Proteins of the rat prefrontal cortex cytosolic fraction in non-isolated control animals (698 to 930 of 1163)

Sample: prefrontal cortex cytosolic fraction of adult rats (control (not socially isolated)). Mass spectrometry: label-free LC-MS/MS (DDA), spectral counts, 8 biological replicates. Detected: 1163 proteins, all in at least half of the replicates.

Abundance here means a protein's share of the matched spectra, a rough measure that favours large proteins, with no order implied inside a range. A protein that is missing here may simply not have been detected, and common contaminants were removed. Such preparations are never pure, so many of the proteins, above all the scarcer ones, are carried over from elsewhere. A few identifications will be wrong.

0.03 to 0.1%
Gene	Protein
Calu	Calumenin
Camk4	Calcium/calmodulin-dependent protein kinase type IV
Cask	Peripheral plasma membrane protein CASK
Clybl	Citramalyl-CoA lyase, mitochondrial
Dpp7	Dipeptidyl peptidase 2
Eif2s1	Eukaryotic translation initiation factor 2 subunit 1
Fah	Fumarylacetoacetase
Nherf1	Na(+)/H(+) exchange regulatory cofactor NHE-RF1
Suclg1	Succinate--CoA ligase [ADP/GDP-forming] subunit alpha, mitochondrial
Suox	Sulfite oxidase, mitochondrial

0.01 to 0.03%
Gene	Name
Acaa1b/Acaa1a	3-ketoacyl-CoA thiolase B, peroxisomal
Acadm	Medium-chain specific acyl-CoA dehydrogenase, mitochondrial
Acbd6	Acyl-CoA-binding domain-containing protein 6
Acyp2	Acylphosphatase-2
Ada	Adenosine deaminase
Add3	Gamma-adducin
Agt	Angiotensinogen
Ahsg	Alpha-2-HS-glycoprotein
Akr1c15	Aldo-keto reductase family 1 member C15
Akt3	RAC-gamma serine/threonine-protein kinase
Aldh1a1	Aldehyde dehydrogenase 1A1
Aldh1a2	Retinal dehydrogenase 2
Anp32e	Acidic leucine-rich nuclear phosphoprotein 32 family member E
Ap3m1/Ap3m2	AP-3 complex subunit mu-1
Arfip2	Arfaptin-2
Arl8b	ADP-ribosylation factor-like protein 8B
Armc5	Armadillo repeat-containing protein 5
Arsb	Arylsulfatase B
Asns	Asparagine synthetase [glutamine-hydrolyzing]
Aspa	Aspartoacylase
Atg3	Ubiquitin-like-conjugating enzyme ATG3
Atp1a1/Atp4a	Sodium/potassium-transporting ATPase subunit alpha-1
Atp1b1	Sodium/potassium-transporting ATPase subunit beta-1
Atp5f1d	ATP synthase F(1) complex subunit delta, mitochondrial
Baiap2	BAR/IMD domain-containing adapter protein 2
Bcat2	Branched-chain-amino-acid aminotransferase, mitochondrial
Bckdha	2-oxoisovalerate dehydrogenase subunit alpha, mitochondrial
Cadm2	Cell adhesion molecule 2
Camk2a	Calcium/calmodulin-dependent protein kinase type II subunit alpha
Camkk2	Calcium/calmodulin-dependent protein kinase kinase 2
Carhsp1	Calcium-regulated heat stable protein 1
Cat	Catalase
Chgb	Secretogranin-1
Chmp5	Charged multivesicular body protein 5
Chn1	N-chimaerin
Ciapin1	Anamorsin
Ckm	Creatine kinase M-type
Clta	Clathrin light chain A
Clu	Clusterin
Cmbl	Carboxymethylenebutenolidase homolog
Comt	Catechol O-methyltransferase
Cops3	COP9 signalosome complex subunit 3
Cops8	COP9 signalosome complex subunit 8
Cox5b	Cytochrome c oxidase subunit 5B, mitochondrial
Cplx2	Complexin-2
Crabp1	Cellular retinoic acid-binding protein 1
Csad	Cysteine sulfinic acid decarboxylase
Csrp1	Cysteine and glycine-rich protein 1
Cul5	Cullin-5
Cuta	Protein CutA
Czib	CXXC motif containing zinc binding protein
D2hgdh	D-2-hydroxyglutarate dehydrogenase, mitochondrial
Dctn1	Dynactin subunit 1
Ddx1	ATP-dependent RNA helicase DDX1
Dlg4	Disks large homolog 4
Dnal1	Dynein axonemal light chain 1
Dynlrb1	Dynein light chain roadblock-type 1
Echdc1	Ethylmalonyl-CoA decarboxylase
Eif3j	Eukaryotic translation initiation factor 3 subunit J
Eif4e	Eukaryotic translation initiation factor 4E
Eif6	Eukaryotic translation initiation factor 6
Eloc	Elongin-C
Eml2	Echinoderm microtubule-associated protein-like 2
Ero1a	ERO1-like protein alpha
Fgf12/Fgf14	Fibroblast growth factor 12
Gad1	Glutamate decarboxylase 1
Gale	UDP-glucose 4-epimerase
Galm	Galactose mutarotase
Galns	N-acetylgalactosamine-6-sulfatase
Gamt	Guanidinoacetate N-methyltransferase
Gcsh	Glycine cleavage system H protein, mitochondrial
Ggact	Gamma-glutamylaminecyclotransferase
Gipc1	PDZ domain-containing protein GIPC1
Glrx	Glutaredoxin-1
GLTP	Glycolipid transfer protein
Gmppa	Mannose-1-phosphate guanylyltransferase regulatory subunit alpha
Gmpr	GMP reductase 1
Gnai3/Gnai1/Gnat3/…	Guanine nucleotide-binding protein G(i) subunit alpha-3
Gnas	Guanine nucleotide-binding protein G(s) subunit alpha isoforms short
Gnaz	Guanine nucleotide-binding protein G(z) subunit alpha
Gorasp2	Golgi reassembly-stacking protein 2
Gpm6a	Neuronal membrane glycoprotein M6-a
Gpx4	Phospholipid hydroperoxide glutathione peroxidase
Gsn	Gelsolin
Gsta6	Glutathione S-transferase A6
Gstm2	Glutathione S-transferase Mu 2
Gyg1	Glycogenin-1
Gys1	Glycogen [starch] synthase, muscle
H2aj/H2ac18/H2ac25	Histone H2A.J
H2bc1	Histone H2B type 1
Hdgfl2	Hepatoma-derived growth factor-related protein 2
Hikeshi	Protein Hikeshi
Hnrnpa1	Heterogeneous nuclear ribonucleoprotein A1
Hnrnpa2b1	Heterogeneous nuclear ribonucleoproteins A2/B1
Hnrnph1	Heterogeneous nuclear ribonucleoprotein H
Hnrnpl	Heterogeneous nuclear ribonucleoprotein L
Hnrnpu	Heterogeneous nuclear ribonucleoprotein U
Hp	Haptoglobin
Hpx	Hemopexin
Hspa1a/Hspa1b	Heat shock 70 kDa protein 1A
Iah1	Isoamyl acetate-hydrolyzing esterase 1 homolog
Idi1	Isopentenyl-diphosphate Delta-isomerase 1
Igg-2a	Ig gamma-1 chain C region
Isoc1	Isochorismatase domain-containing protein 1
Kif1a/Kif1c/Kif1b	Kinesin-like protein KIF1A
Kif5b	Kinesin-1 heavy chain
Kifbp	KIF-binding protein
Klc1	Kinesin light chain 1
Kyat3	Kynurenine--oxoglutarate transaminase 3
Lancl1	Glutathione S-transferase LANCL1
Lcmt1	Leucine carboxyl methyltransferase 1
Lzic	Protein LZIC
Map1a	Microtubule-associated protein 1A
Map1lc3b	Microtubule-associated protein 1 light chain 3 beta
Mapk9	Mitogen-activated protein kinase 9
Mgll	Monoglyceride lipase
Msn	Moesin
Msra	Mitochondrial peptide methionine sulfoxide reductase
Mthfd1	C-1-tetrahydrofolate synthase, cytoplasmic
Myl3/Myl6	Myosin light chain 3
Nae1	NEDD8-activating enzyme E1 regulatory subunit
Naga	Alpha-N-acetylgalactosaminidase
Nagk	N-acetyl-D-glucosamine kinase
Ncald	Neurocalcin-delta
Nckap1	Nck-associated protein 1
Ncs1	Neuronal calcium sensor 1
Nedd8	Ubiquitin-like protein NEDD8
Negr1	Neuronal growth regulator 1
Nenf	Neudesin
Ngef	Ephexin-1
Nisch	Nischarin
Nmral1	NmrA-like family domain-containing protein 1
Nmt1	Glycylpeptide N-tetradecanoyltransferase 1
Nptn	Neuroplastin
Nrxn3	Neurexin-3
Nt5c3b	7-methylguanosine phosphate-specific 5'-nucleotidase
Ocrl	Inositol polyphosphate 5-phosphatase OCRL
Oga	Protein O-GlcNAcase
P01835	Ig kappa chain C region, B allele
Pa2g4	Proliferation-associated protein 2G4
Pacs1	Phosphofurin acidic cluster sorting protein 1
Pafah1b3	Platelet-activating factor acetylhydrolase IB subunit alpha1
Pak3	Serine/threonine-protein kinase PAK 3
Pam	Peptidylglycine alpha-amidating monooxygenase
Pcca	Propionyl-CoA carboxylase alpha chain, mitochondrial
Pccb	Propionyl-CoA carboxylase beta chain, mitochondrial
Pcsk2	Neuroendocrine convertase 2
Pdap1	28 kDa heat- and acid-stable phosphoprotein
Pdp1	[Pyruvate dehydrogenase [acetyl-transferring]]-phosphatase 1, mitochondrial
Pdpk1	3-phosphoinositide-dependent protein kinase 1
Pip4k2a	Phosphatidylinositol 5-phosphate 4-kinase type-2 alpha
Pip4k2c	Phosphatidylinositol 5-phosphate 4-kinase type-2 gamma
Pir	Pirin
Plbd2	Putative phospholipase B-like 2
Plp1	Myelin proteolipid protein
Pmpca	Mitochondrial-processing peptidase subunit alpha
Ppib	Peptidyl-prolyl cis-trans isomerase B
Ppm1b	Protein phosphatase 1B
Ppm1e	Protein phosphatase 1E
Ppm1h	Protein phosphatase 1H
Ppp1cb	Serine/threonine-protein phosphatase PP1-beta catalytic subunit
Ppp1cc	Serine/threonine-protein phosphatase PP1-gamma catalytic subunit
Ppp1r1b	Protein phosphatase 1 regulatory subunit 1B
Ppp1r2	Protein phosphatase inhibitor 2
Prkaca	cAMP-dependent protein kinase catalytic subunit alpha
Prune1	Exopolyphosphatase PRUNE1
Prune2	Protein prune homolog 2
Psmf1	Proteasome inhibitor PI31 subunit
Ptgds	Prostaglandin-H2 D-isomerase
Ptk2	Focal adhesion kinase 1
Ptk2b	Protein-tyrosine kinase 2-beta
Pvalb	Parvalbumin alpha
Q5U2Q3	Ester hydrolase C11orf54 homolog
Rab13/Rab15/Rab8b	Ras-related protein Rab-13
Rab18	Ras-related protein Rab-18
Rab21	Ras-related protein Rab-21
Rab4b	Ras-related protein Rab-4B
Rab8a	Ras-related protein Rab-8A
Rabggta	Geranylgeranyl transferase type-2 subunit alpha
Rack1	Small ribosomal subunit protein RACK1
Rbbp7	Histone-binding protein RBBP7
Rlc-a/Myl12b/Myl9	Myosin regulatory light chain RLC-A
Rogdi	Protein rogdi homolog
Rph3a	Rabphilin-3A
Rpl5	Large ribosomal subunit protein uL18
Rps9	Small ribosomal subunit protein uS4
Rras	Ras-related protein R-Ras
Rtcb	RNA-splicing ligase RtcB homolog
S100a5	Protein S100-A5
Sar1b	Small COPII coat GTPase SAR1B
Scg3	Secretogranin-3
Sec13	Protein SEC13 homolog
Septin8	Septin-8
Serpina3k	Serine protease inhibitor A3K
Sirpa	Tyrosine-protein phosphatase non-receptor type substrate 1
Sirt5	NAD-dependent protein deacylase sirtuin-5, mitochondrial
Skic8	Superkiller complex protein 8
Snd1	Staphylococcal nuclease domain-containing protein 1
Snx1	Sorting nexin-1
Snx3	Sorting nexin-3
Snx5	Sorting nexin-5
Sord	Sorbitol dehydrogenase
Spryd4	SPRY domain-containing protein 4
Srsf2	Serine/arginine-rich splicing factor 2
Srsf6/Srsf5	Serine/arginine-rich splicing factor 6
Sub1	Activated RNA polymerase II transcriptional coactivator p15
Sumo2	Small ubiquitin-related modifier 2
Timm13	Mitochondrial import inner membrane translocase subunit Tim13
Timm9	Mitochondrial import inner membrane translocase subunit Tim9
Tomm34	Mitochondrial import receptor subunit TOM34
Tpm2	Tropomyosin beta chain
Tppp	Tubulin polymerization-promoting protein
Trappc3	Trafficking protein particle complex subunit 3
Trim2	Tripartite motif-containing protein 2
Tsc22d1	TSC22 domain family protein 1
Txn2	Thioredoxin, mitochondrial
Ube2g1	Ubiquitin-conjugating enzyme E2 G1
Ube2i	SUMO-conjugating enzyme UBC9
Ubxn1	UBX domain-containing protein 1
Ufc1	Ubiquitin-fold modifier-conjugating enzyme 1
Ufm1	Ubiquitin-fold modifier 1
Wdr44	WD repeat-containing protein 44
Zwint	Outer kinetochore KNL1 complex subunit ZWINT